Title: LYPD6B (Ly6/PLAUR domain-containing protein 6B) in Homo sapiens [Q8NI32]

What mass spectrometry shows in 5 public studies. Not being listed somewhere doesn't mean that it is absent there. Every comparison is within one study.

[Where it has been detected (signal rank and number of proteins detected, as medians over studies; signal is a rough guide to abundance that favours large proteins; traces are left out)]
amniotic fluid	rank 1100 of 1800 (1 study)
bronchoalveolar lavage fluid	rank 1200 of 2000 (1 study)

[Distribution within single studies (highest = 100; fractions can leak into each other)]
CAL-51 cells 100, BT-20 cells 39, MCF7 cells 27, HCC38 cells 19, down to T47D cells 6
NCI-H1437 cells culture medium 100, NCI-H23 cells culture medium 7

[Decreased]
tamoxifen-resistant (TAMR) cells with 4-hydroxytamoxifen vs parental cells in normal medium, in human MCF7 breast cancer cells: quantified only in parental (n=3)